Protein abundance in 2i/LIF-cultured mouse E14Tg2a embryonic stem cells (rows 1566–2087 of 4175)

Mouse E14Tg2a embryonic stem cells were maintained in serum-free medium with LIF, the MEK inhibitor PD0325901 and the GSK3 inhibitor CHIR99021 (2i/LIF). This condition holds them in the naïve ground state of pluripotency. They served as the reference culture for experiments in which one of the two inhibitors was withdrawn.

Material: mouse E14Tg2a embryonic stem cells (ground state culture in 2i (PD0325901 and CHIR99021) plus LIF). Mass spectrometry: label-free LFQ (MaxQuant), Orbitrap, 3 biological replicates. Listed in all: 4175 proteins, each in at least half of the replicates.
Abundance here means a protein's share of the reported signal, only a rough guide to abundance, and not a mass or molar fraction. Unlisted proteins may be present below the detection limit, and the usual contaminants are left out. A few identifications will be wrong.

Gene name	Abundance (ppm)	Found in
Riox2	76	3/3
Nup37	75	3/3
Pepd	75	3/3
Pym1	75	3/3
Tk1	75	3/3
Prpsap1	75	3/3
Rfc3	75	3/3
Atrx	75	3/3
Arpc3	75	3/3
Actr1b	75	3/3
Pbdc1	74	3/3
Copg2	74	3/3
Nub1	74	3/3
Cox5a	74	3/3
Gab1	74	3/3
Mettl16	74	3/3
Ubfd1	74	3/3
Mesd	74	3/3
Atp5mk	74	3/3
Sympk	74	3/3
Hebp1	74	3/3
Samhd1	74	3/3
Dap3	74	3/3
Trip13	74	3/3
Armc6	73	3/3
Mpdu1	73	3/3
Tln2	73	3/3
Fam169a	73	3/3
Erc1	73	3/3
Scfd1	73	3/3
Carnmt1	73	3/3
Brd4	73	3/3
Zfp57	73	3/3
Utp18	73	3/3
Hpf1	73	3/3
Zfr	72	3/3
Taf7	72	3/3
Ubqln4	72	3/3
Syne1	72	3/3
Cpne3	72	3/3
Dcaf1	72	3/3
Sec22b	72	3/3
Erlin2	71	3/3
Arhgef1	71	3/3
Pygb	71	3/3
Msto1	71	3/3
Clpp	71	3/3
Por	71	3/3
Rfc4	71	3/3
Chchd2	71	3/3
Cdk12	71	3/3
Pgm2	70	3/3
Washc5	70	3/3
Slc25a11	70	3/3
Exoc3	70	3/3
Rbm34	70	3/3
Srsf11	70	3/3
Nudcd1	70	3/3
Sec23b	70	3/3
Cpsf1	70	3/3
Btf3l4	70	3/3
Sgpl1	70	3/3
Hip1	70	3/3
Nploc4	69	3/3
Trmt1	69	3/3
Sms	69	3/3
Eif2d	69	3/3
Stk24	69	3/3
Sun1	69	3/3
Rabep1	69	3/3
Zranb2	69	3/3
Rab10	69	3/3
Mthfd2	69	3/3
Cep55	69	3/3
Arfip1	69	3/3
Rnf2	69	3/3
Prkci	69	3/3
Bud31	69	3/3
Nckap1	68	3/3
Nsdhl	68	3/3
Bag3	68	3/3
Acsl1	68	3/3
Nudt5	68	3/3
Noc4l	68	3/3
Ppa2	68	3/3
Ppp1cc	68	3/3
Sfn	68	3/3
Dcaf13	68	3/3
Trip10	68	3/3
Acy1	67	3/3
Cand2	67	3/3
Atp6v0d1	67	3/3
Lsm12	67	3/3
Ppih	67	3/3
Hmgb3	67	3/3
Ppwd1	67	3/3
Rbm10	66	3/3
Snrpf	66	3/3
Mrps27	66	3/3
Cdca8	66	3/3
Txndc17	66	3/3
Snx1	66	3/3
Spcs2	66	3/3
Dnajc9	66	3/3
Oga	66	3/3
Me2	66	3/3
Cpsf2	66	3/3
Kri1	66	3/3
Cope	66	3/3
Maged1	66	3/3
Cpsf3	65	3/3
Dppa2	65	3/3
Tmem214	65	3/3
Nup88	65	3/3
Pin4	65	3/3
Serf2	65	3/3
Ctsb	65	3/3
Psme3ip1	65	3/3
Paf1	65	3/3
Dad1	65	3/3
Gnb2	65	3/3
Rabggta	65	3/3
Rcn1	65	3/3
Pus7	65	3/3
Lin28a	65	3/3
Rbm12	65	3/3
Cmtr1	65	3/3
Clpb	64	3/3
Mta1	64	3/3
Dnaja3	64	3/3
Map4k4	64	3/3
Golgb1	64	3/3
Nol10	64	3/3
Ppp4r3a	64	3/3
Esyt1	64	3/3
Polr1c	64	3/3
Tbl1xr1	64	3/3
Ssr1	64	3/3
AU018091	64	3/3
Tbce	64	3/3
Nup43	63	3/3
Sbno1	63	3/3
Wdr76	63	3/3
Prc1	63	3/3
Utf1	63	3/3
Bckdha	63	3/3
Atp5if1	63	3/3
Ube2s	63	3/3
Pdcd10	63	3/3
Crmp1	63	3/3
Szt2	63	3/3
Arglu1	63	3/3
Slc12a7	63	3/3
Mrps7	63	3/3
Pcid2	63	3/3
Gmppb	62	3/3
Clpx	62	3/3
Tyms	62	3/3
Pdlim5	62	3/3
Dhodh	62	3/3
Nipsnap3b	62	3/3
Fam98b	62	3/3
Ykt6	62	3/3
Aldh4a1	62	3/3
Ube3a	62	3/3
Psmd9	62	3/3
Aatf	61	3/3
Jup	61	3/3
Srp14	61	3/3
Llph	61	3/3
Dock6	61	3/3
Pcmt1	61	3/3
Vapb	61	3/3
Slc7a5	61	3/3
Metap2	61	3/3
H2afy2	61	3/3
Rcl1	61	3/3
Atp5f1d	61	3/3
Niban2	61	3/3
Pgam5	61	3/3
Ppp1r8	60	3/3
Dlg1	60	3/3
Cisd1	60	3/3
Ero1a	60	3/3
Arpp19	60	3/3
Skic8	60	3/3
Nup35	60	3/3
Tma7	60	3/3
Prpf3	60	3/3
Smndc1	60	3/3
Rnf181	60	3/3
Lsg1	60	3/3
Ppp4r2	60	3/3
Rbm27	60	3/3
Ssu72	59	3/3
Psap	59	3/3
Dnaaf5	59	3/3
Lsm3	59	3/3
Dpysl2	59	3/3
Ccdc124	59	3/3
Arl6ip1	59	3/3
Sec23ip	59	3/3
Gtf2f1	59	3/3
Aacs	59	3/3
Cstf2t	59	3/3
Eif2b1	59	3/3
Gtpbp1	59	3/3
Mob1b/Mob1a	59	3/3
Tbl2	59	3/3
Apobec3	59	3/3
Ppp1r2	59	3/3
Far1	59	3/3
Hdac6	58	3/3
Helz	58	3/3
Top3b	58	3/3
Rbpms	58	3/3
Krr1	58	3/3
Ube2m	58	3/3
Pgrmc1	58	3/3
Gatad2b	58	3/3
Morc2a	58	3/3
Wnk1	58	3/3
Rcor2	58	3/3
Hspa1b	58	3/3
Csnk1a1	58	3/3
Cops7a	58	3/3
Gipc1	58	3/3
Herc4	58	3/3
Coil	57	3/3
Kdm3b	57	3/3
Me1	57	3/3
Rad21	57	3/3
Pitpna	57	3/3
Selenoh	57	3/3
Mrps5	57	3/3
Prpf31	57	3/3
Rbpms2	57	3/3
Ccnh	57	3/3
Hypk	57	3/3
Ctnnbl1	57	3/3
Trmt112	57	3/3
Mtpn	57	3/3
Bid	56	3/3
Zfp640	56	3/3
Cab39	56	3/3
Chd1	56	3/3
Aarsd1	56	3/3
Ndufa13	56	3/3
Prmt7	56	3/3
Alad	56	3/3
Triml2	56	3/3
Mta3	56	3/3
Nup58	56	3/3
Phf11	56	3/3
Chtop	56	3/3
Ubl4a	55	3/3
Vps36	55	3/3
Eefsec	55	3/3
Osgep	55	3/3
Ckmt1	55	3/3
Pdcl3	55	3/3
Ppp4c	55	3/3
Prrc2a	55	3/3
Ap3m1	55	3/3
Mtf2	55	3/3
Stk38	55	3/3
Aco1	55	3/3
Wdr74	55	3/3
Ranbp17	55	3/3
Gapvd1	55	3/3
Csrp2	55	3/3
Hectd1	55	3/3
Igbp1	54	3/3
Spc25	54	3/3
Plekhf2	54	3/3
Smarce1	54	3/3
Ptk7	54	3/3
Dhcr24	54	3/3
Rex2	54	3/3
Atp1b3	54	3/3
Kras	54	3/3
Ptpn23	54	3/3
Nol9	53	3/3
Bptf	53	3/3
Nfu1	53	3/3
Maoa	53	3/3
Oxct1	53	3/3
Prrc2b	53	3/3
Aldh7a1	53	3/3
Pom121	53	3/3
Pmvk	53	3/3
Gna13	53	3/3
Stag1	53	3/3
Mrps9	53	3/3
Crip1	53	3/3
Arpc5	53	3/3
Cnot10	53	3/3
Itga6	53	3/3
Mcts1	53	3/3
Uhrf1	53	3/3
Racgap1	52	3/3
Coa7	52	3/3
Lsm6	52	3/3
Arf6	52	3/3
Mt2	52	3/3
Hspbp1	52	3/3
Gtf3c3	52	3/3
Atp6v1f	52	3/3
Ncln	52	3/3
Cox7a2	52	3/3
Ndufa8	52	3/3
Sox2	52	3/3
Psrc1	52	3/3
Myo1e	52	3/3
Trim33	52	3/3
Mtx2	52	3/3
Cks2	52	3/3
Dimt1	52	3/3
Prkar2a	52	3/3
Cdc23	51	3/3
Xpo4	51	3/3
Rtn3	51	3/3
Usp28	51	3/3
Prim1	51	3/3
Arl1	51	3/3
Ngdn	51	3/3
Ehd4	51	3/3
Cnpy2	51	3/3
Aven	51	3/3
Vrk3	51	3/3
Exosc9	51	3/3
Trir	51	3/3
Cryz	51	3/3
Kntc1	51	3/3
Cnot3	51	3/3
Txndc9	51	3/3
Dhx8	51	3/3
Fads2	51	3/3
Cox6a1	51	3/3
Cdk11b	50	3/3
Clns1a	50	3/3
Rrp7a	50	3/3
Pus1	50	3/3
Cdk9	50	3/3
Cdc34	50	3/3
Nop10	50	3/3
Sdhc	50	3/3
Morf4l2	50	3/3
Fam98a	50	3/3
Plekha7	50	3/3
Nsd1	50	3/3
Bola2	50	3/3
Naxe	50	3/3
Exosc2	50	3/3
Ufc1	50	3/3
Nsa2	50	3/3
Ncbp3	50	3/3
Dhx37	50	3/3
Nt5c2	50	3/3
Rprd1b	50	3/3
Arl3	50	3/3
Dynlrb1	50	3/3
Yap1	50	3/3
Pdcd6	49	3/3
Pak4	49	3/3
Mga	49	3/3
Nosip	49	3/3
Mfap1b	49	3/3
Calcoco2	49	3/3
Fblim1	49	3/3
Gstp2	49	3/3
Cstf2	49	3/3
Rpp30	49	3/3
Mycbp	49	3/3
Fam50a	49	3/3
Mrps31	49	3/3
Cenpv	49	3/3
Parn	49	3/3
Sntb2	49	3/3
Ctc1	49	3/3
Stub1	49	3/3
Sap30bp	49	3/3
Smarcb1	49	3/3
Wwp2	48	3/3
Adnp	48	3/3
Xrcc1	48	3/3
Acsl4	48	3/3
Tmem11	48	3/3
Nacc1	48	3/3
Ccdc47	48	3/3
Tsnax	48	3/3
Jmjd6	48	3/3
Zc3h11a	48	3/3
Pafah1b3	48	3/3
Stmn2	48	3/3
Erp29	48	3/3
Prmt3	48	3/3
Exosc5	48	3/3
Eif4ebp1	47	3/3
Ndufb10	47	3/3
Uqcrq	47	3/3
Rtf1	47	3/3
Cwc22	47	3/3
Rhot1	47	3/3
Nedd4l	47	3/3
FAM120A	47	3/3
Iws1	47	3/3
Tra2a	47	3/3
Kif22	47	3/3
Ndufv2	47	3/3
Swap70	47	3/3
Ndufa5	47	3/3
Cggbp1	46	3/3
Fabp5	46	3/3
Ttk	46	3/3
Thoc2	46	3/3
Pmm1	46	3/3
Zc3h18	46	3/3
Orc1	46	3/3
Mrpl15	46	3/3
Mrpl22	46	3/3
Mrps22	46	3/3
Cpsf7	46	3/3
Sqstm1	46	3/3
Tfam	46	3/3
Eny2	46	3/3
Sec62	46	3/3
Cdk7	46	3/3
Firrm	46	2/3
Rbm15	46	3/3
Surf6	46	3/3
Pfdn4	46	3/3
Champ1	46	3/3
Ndufs8	45	3/3
Chchd4	45	3/3
Ndufa10	45	3/3
Unc45a	45	3/3
Ppil2	45	3/3
Spryd4	45	3/3
Myo1c	45	3/3
Yars2	45	3/3
Zwint	45	3/3
Melk	45	3/3
Nucb1	45	3/3
Enoph1	45	3/3
Ppp1r14b	45	3/3
Shq1	45	3/3
Psme2	45	3/3
Rai14	45	3/3
Golt1b	45	3/3
Hibadh	45	3/3
Bccip	45	3/3
Mtco1	45	3/3
Chaf1b	45	3/3
Chmp3	45	3/3
Acad9	45	3/3
Naa40	45	3/3
Sephs1	45	3/3
Tmed2	45	3/3
Icam1	45	3/3
Skic3	45	3/3
Zfp292	44	3/3
Pc	44	3/3
Utp3	44	3/3
Usp15	44	3/3
Nup210	44	3/3
Psmg2	44	3/3
Pcyt2	44	3/3
Rnf114	44	3/3
Stt3b	44	3/3
Tmem33	44	3/3
Jagn1	44	2/3
Cd81	44	3/3
Ptpn2	44	3/3
Sec11a	44	3/3
Ccar2	44	3/3
Letm1	44	3/3
Poldip2	44	3/3
Tubg1/Tubg2	44	3/3
Lamtor1	44	3/3
Tbc1d15	44	3/3
Pmpcb	44	3/3
Rpp25	44	3/3
Ahcyl1	44	3/3
Ptbp3	43	3/3
Sec61g	43	3/3
Sdf2l1	43	3/3
Dhx38	43	3/3
Fmr1	43	3/3
Srsf9	43	3/3
Itpr3	43	3/3
Asah1	43	3/3
Chmp4b	43	3/3
Exosc4	43	3/3
Oas1a	43	3/3
Luzp1	43	3/3
Eml2	43	3/3
Rbx1	43	3/3
Coro7	43	3/3
Uap1l1	43	3/3
Get4	43	3/3
Asl	43	3/3
Stau1	42	3/3
Safb2	42	3/3
Polr2c	42	3/3
Rwdd1	42	3/3
Klhl22	42	3/3
Cdk5rap3	42	3/3
Mark2	42	3/3
Gdf3	42	3/3
Rrp15	42	3/3
Tmem167a	42	3/3
Akr1b8	42	3/3
Ecpas	42	3/3
Ppm1b	42	3/3
Txndc12	42	3/3
Castor1	42	3/3
Fis1	42	3/3
Hint2	42	3/3
Rnpep	42	3/3
Ampd2	42	3/3
Arfgef2	42	3/3